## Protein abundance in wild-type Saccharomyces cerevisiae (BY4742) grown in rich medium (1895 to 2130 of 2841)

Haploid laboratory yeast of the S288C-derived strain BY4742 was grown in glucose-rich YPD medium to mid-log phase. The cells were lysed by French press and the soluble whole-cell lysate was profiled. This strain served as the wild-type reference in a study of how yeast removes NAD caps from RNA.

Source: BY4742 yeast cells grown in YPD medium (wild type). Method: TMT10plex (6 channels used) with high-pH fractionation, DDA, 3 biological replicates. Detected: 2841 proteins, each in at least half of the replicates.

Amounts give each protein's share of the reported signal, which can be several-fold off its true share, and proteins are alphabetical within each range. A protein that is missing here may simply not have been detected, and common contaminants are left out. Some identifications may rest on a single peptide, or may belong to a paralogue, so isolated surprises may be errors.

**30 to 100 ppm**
- AIM7 Protein AIM7
- ALF1 Tubulin-specific chaperone B
- APL5 AP-3 complex subunit delta
- ARC15 Actin-related protein 2/3 complex subunit 5
- ARF1 ADP-ribosylation factor 1
- ARF2 ADP-ribosylation factor 2
- ARP8 Actin-like protein ARP8
- ATG21 Autophagy-related protein 21
- ATP11 Protein ATP11, mitochondrial
- ATP12 Protein ATP12, mitochondrial
- ATP25 ATPase synthesis protein 25, mitochondrial
- AVL9 Late secretory pathway protein AVL9
- BAP2 Leu/Val/Ile amino-acid permease
- BER1 SRR1-like protein BER1
- BET2 Geranylgeranyl transferase type-2 subunit beta
- BUD22 Bud site selection protein 22
- BZZ1 Protein BZZ1
- CAF20 Cap-associated protein CAF20
- CCR4 CCR4-Not complex 3'-5'-exoribonuclease subunit Ccr4
- CDC14 Tyrosine-protein phosphatase CDC14
- CDC43 Geranylgeranyl transferase type-1 subunit beta
- CIA1 Cytosolic iron-sulfur protein assembly protein 1
- CIN2 Tubulin-specific chaperone C
- CIT3 Citrate synthase 3, mitochondrial
- CKB2 Casein kinase II subunit beta'
- CNA1 Serine/threonine-protein phosphatase 2B catalytic subunit A1
- COG2 Conserved oligomeric Golgi complex subunit 2
- COX2 Cytochrome c oxidase subunit 2
- COX5A Cytochrome c oxidase subunit 5A, mitochondrial
- CSN12 Cop9 signalosome complex subunit 12
- CTK3 CTD kinase subunit gamma
- CTR1 Copper transport protein CTR1
- CYT1 Cytochrome c1, heme protein, mitochondrial
- DBP6 ATP-dependent RNA helicase DBP6
- DBP8 ATP-dependent RNA helicase DBP8
- DEP1 Transcriptional regulatory protein DEP1
- DIP5 Dicarboxylic amino acid permease
- DLD1 D-lactate dehydrogenase [cytochrome] 1, mitochondrial
- DRS2 Phospholipid-transporting ATPase DRS2
- EAF3 Chromatin modification-related protein EAF3
- EFM2 Protein-lysine N-methyltransferase EFM2
- ELO2 Fatty acid elongase 2
- EMC2 ER membrane protein complex subunit 2
- ERG3 Delta(7)-sterol 5(6)-desaturase ERG3
- ERG5 C-22 sterol desaturase ERG5
- FAD1 Flavin adenine dinucleotide synthase
- FAF1 Protein FAF1
- FAR8 Factor arrest protein 8
- FAU1 5-formyltetrahydrofolate cyclo-ligase
- FET5 Iron transport multicopper oxidase FET5
- FHL1 Pre-rRNA-processing protein FHL1
- GAL11 Mediator of RNA polymerase II transcription subunit 15
- GCN5 Histone acetyltransferase GCN5
- GDT1 Divalent cation/proton antiporter GDT1
- GGA1 ADP-ribosylation factor-binding protein GGA1
- GID8 GID complex subunit 8
- GRX2 Glutaredoxin-2
- GRX3 Monothiol glutaredoxin-3
- GRX4 Monothiol glutaredoxin-4
- GSF2 Glucose-signaling factor 2
- GYP7 GTPase-activating protein GYP7
- HEF3 Elongation factor 3B
- HFD1 Fatty aldehyde dehydrogenase HFD1
- HST2 NAD-dependent protein deacetylase HST2
- HVG1 Probable GDP-mannose transporter 2
- IES2 Ino eighty subunit 2
- IMA3 Oligo-1,6-glucosidase IMA3
- INO1 Inositol-3-phosphate synthase
- IST2 Increased sodium tolerance protein 2
- LCB2 Serine palmitoyltransferase 2
- LSM4 LSM complex subunit LSM4
- MAK3 N-alpha-acetyltransferase 30
- MET2 Homoserine O-acetyltransferase
- MMS4 Crossover junction endonuclease MMS4
- MPA43 Protein MPA43
- MRP1 Small ribosomal subunit protein mS43
- MRP10 Small ribosomal subunit protein mS37
- MRP7 Large ribosomal subunit protein bL27m
- MRPL15 Large ribosomal subunit protein mL57
- MRPS9 Small ribosomal subunit protein uS9m
- MRS2 Magnesium transporter MRS2, mitochondrial
- MSF1 Phenylalanine--tRNA ligase, mitochondrial
- MSY1 Tyrosine--tRNA ligase, mitochondrial
- MUD1 U1 small nuclear ribonucleoprotein A
- MUD2 Splicing factor MUD2
- NAM2 Leucine--tRNA ligase, mitochondrial
- NMA2 Nicotinamide/nicotinic acid mononucleotide adenylyltransferase 2
- NOC4 Nucleolar complex protein 4
- NOT3 General negative regulator of transcription subunit 3
- NRK1 Nicotinamide riboside kinase
- NUP1 Nucleoporin NUP1
- PCD1 Peroxisomal coenzyme A diphosphatase 1, peroxisomal
- PET127 Putative mitochondrial translation system component PET127
- PGA2 Processing of GAS1 and ALP protein 2
- PHO11 Acid phosphatase PHO11
- PHO4 Phosphate system positive regulatory protein PHO4
- PHO8 Repressible alkaline phosphatase
- PLB1 Lysophospholipase 1
- POL1 DNA polymerase alpha catalytic subunit A
- PPZ1 Serine/threonine-protein phosphatase PP-Z1
- PSY2 Serine/threonine-protein phosphatase 4 regulatory subunit 3
- PXP1 2-hydroxyacyl-CoA lyase
- RAD3 General transcription and DNA repair factor IIH helicase subunit XPD/RAD3
- RAD33 DNA repair protein RAD33
- RCM1 25S rRNA (cytosine(2278)-C(5))-methyltransferase
- RDL1 Thiosulfate:glutathione sulfurtransferase
- REF2 RNA end formation protein 2
- RET3 Coatomer subunit zeta
- REX3 RNA exonuclease 3
- RFC5 Replication factor C subunit 5
- RIA1 Ribosome assembly protein 1
- RNH202 Ribonuclease H2 subunit B
- RPA34 DNA-directed RNA polymerase I subunit RPA34
- RPB7 DNA-directed RNA polymerase II subunit RPB7
- RPC34 DNA-directed RNA polymerase III subunit RPC6
- RPC53 DNA-directed RNA polymerase III subunit RPC4
- RPL22B Large ribosomal subunit protein eL22B
- RPL29 Large ribosomal subunit protein eL29
- RPN13 26S proteasome regulatory subunit RPN13
- RPS9B Small ribosomal subunit protein uS4B
- RRP3 ATP-dependent rRNA helicase RRP3
- RSM10 Small ribosomal subunit protein uS10m
- RSM25 Small ribosomal subunit protein mS23
- SCJ1 DnaJ-related protein SCJ1
- SDA1 Protein SDA1
- SEC1 Protein transport protein SEC1
- SEC2 Rab guanine nucleotide exchange factor SEC2
- SEC9 Protein transport protein SEC9
- SEN1 Helicase SEN1
- SFP1 Transcription factor SFP1
- SGF73 SAGA complex subunit SGF73
- SHE4 SWI5-dependent HO expression protein 4
- SIF2 SIR4-interacting protein SIF2
- SLD5 DNA replication complex GINS protein SLD5
- SLH1 RQC trigger complex helicase SLH1
- SLM5 Asparagine--tRNA ligase, mitochondrial
- SOL1 6-phosphogluconolactonase-like protein 1
- SPB4 ATP-dependent rRNA helicase SPB4
- SRB4 Mediator of RNA polymerase II transcription subunit 17
- SRB6 Mediator of RNA polymerase II transcription subunit 22
- STE18 Guanine nucleotide-binding protein subunit gamma
- STT3 Dolichyl-diphosphooligosaccharide--protein glycosyltransferase subunit STT3
- SUA7 Transcription initiation factor IIB
- SUR2 Sphingolipid C4-hydroxylase SUR2
- SWI4 Regulatory protein SWI4
- TAF1 Transcription initiation factor TFIID subunit 1
- TBF1 Protein TBF1
- TCB3 Tricalbin-3
- TDA2 Topoisomerase I damage affected protein 2
- TFA2 Transcription initiation factor IIE subunit beta
- TFC8 Transcription factor tau 60 kDa subunit
- THI6 Thiamine biosynthetic bifunctional enzyme
- TIM8 Mitochondrial import inner membrane translocase subunit TIM8
- TIP41 Type 2A phosphatase activator TIP41
- TOM40 Mitochondrial import receptor subunit TOM40
- TPK3 cAMP-dependent protein kinase type 3
- TY1A-H Transposon Ty1-H Gag polyprotein
- UBC5 Ubiquitin-conjugating enzyme E2-16 kDa
- UBP8 Ubiquitin carboxyl-terminal hydrolase 8
- UBX4 UBX domain-containing protein 4
- UTP5 U3 small nucleolar RNA-associated protein 5
- VAR1 Small ribosomal subunit protein uS3m
- VMS1 tRNA endonuclease VMS1
- VTC1 Vacuolar transporter chaperone complex subunit 1
- YBP1 YAP1-binding protein 1
- YBR063C Uncharacterized protein YBR063C
- YCH1 CDC25-like phosphatase YCH1
- YCK1 Casein kinase I homolog 1
- YDL085C-A SERF-like protein YDL085C-A
- YDL144C Uncharacterized protein YDL144C
- YDR391C Uncharacterized protein YDR391C
- YET1 Endoplasmic reticulum transmembrane protein 1
- YGL185C Putative 2-hydroxyacid dehydrogenase YGL185C
- YGR021W Probable transcriptional regulatory protein HAH1
- YHR127W Uncharacterized protein YHR127W
- YHR202W Uncharacterized protein YHR202W
- YKL063C Uncharacterized protein YKL063C
- YLR363W-A Uncharacterized protein YLR363W-A
- YML6 Large ribosomal subunit protein uL4m
- YNR021W UPF0674 endoplasmic reticulum membrane protein YNR021W
- ZIM17 Mitochondrial protein import protein ZIM17
- ZRC1 Vacuolar zinc transporter ZRC1

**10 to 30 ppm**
- APL4 AP-1 complex subunit gamma-1
- APT2 Adenine phosphoribosyltransferase 2
- ATG4 Cysteine protease ATG4
- CBP2 Cytochrome B pre-mRNA-processing protein 2
- CMR1 DNA damage-binding protein CMR1
- CSF1 Protein CSF1
- DML1 Protein DML1
- DUG3 Probable glutamine amidotransferase DUG3
- ECM1 Shuttling pre-60S factor ECM1
- EKI1 Ethanolamine kinase
- ERG26 Sterol-4-alpha-carboxylate 3-dehydrogenase ERG26, decarboxylating
- FMN1 Riboflavin kinase
- GCN2 eIF-2-alpha kinase GCN2
- HCS1 DNA polymerase alpha-associated DNA helicase A
- IES5 Ino eighty subunit 5
- IWR1 RNA polymerase II nuclear localization protein IWR1
- KEX2 Kexin
- MAK10 N-alpha-acetyltransferase 35, NatC auxiliary subunit
- MNN10 Probable alpha-1,6-mannosyltransferase MNN10
- MRPL23 Large ribosomal subunit protein uL13m
- MSD1 Aspartate--tRNA ligase, mitochondrial
- NOP8 60S ribosome subunit biogenesis protein NOP8
- NUP49 Nucleoporin NUP49/NSP49
- PAR32 Protein PAR32
- PDR1 Transcription factor PDR1
- PHB2 Prohibitin-2
- PHO91 Low-affinity phosphate transporter PHO91
- PIK1 Phosphatidylinositol 4-kinase PIK1
- PPH21 Serine/threonine-protein phosphatase PP2A-1 catalytic subunit
- PSP1 Protein PSP1
- PTA1 Pre-tRNA-processing protein PTA1
- RAD51 DNA repair protein RAD51
- RFA3 Replication factor A protein 3
- RGD1 RHO GTPase-activating protein RGD1
- RPB10 DNA-directed RNA polymerases I, II, and III subunit RPABC5
- RSC9 Chromatin structure-remodeling complex subunit RSC9
- RSM18 Small ribosomal subunit protein bS18m
- RSM26 Small ribosomal subunit protein mS42
- SIP2 SNF1 protein kinase subunit beta-2
- SIW14 Inositol diphosphatase SIW14
- SMY2 Protein SMY2
- SSF1 Ribosome biogenesis protein SSF1
- STE3 Pheromone a factor receptor
- SUV3 ATP-dependent RNA helicase SUV3, mitochondrial
- TAF8 Transcription initiation factor TFIID subunit 8
- TED1 Protein TED1
- TIM17 Mitochondrial import inner membrane translocase subunit TIM17
- TIM23 Mitochondrial import inner membrane translocase subunit TIM23
- VAN1 Mannan polymerase I complex VAN1 subunit
- YDR109C D-ribulokinase YDR109C
- YGR250C Uncharacterized RNA-binding protein YGR250C
- YNR068C Uncharacterized protein YNR068C
- YPR098C Uncharacterized mitochondrial outer membrane protein YPR098C
- YRB30 Ran-specific GTPase-activating protein 30